**Rattus norvegicus Col9a1 – Collagen alpha-1(IX) chain [F1LQ93]**

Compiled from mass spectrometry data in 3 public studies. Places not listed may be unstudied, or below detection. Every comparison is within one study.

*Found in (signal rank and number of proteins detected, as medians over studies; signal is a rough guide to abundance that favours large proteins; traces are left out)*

* RCS cells | no. 160 of 3400 (1 study)
* spinal cord | no. 2600 of 7100 (1 study)

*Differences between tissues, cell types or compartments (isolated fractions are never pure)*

* femoral bone tissue of rats | defect callus with scaffold vs contralateral bone, diabetic rats, 21 days | 1.7x lower (n=4)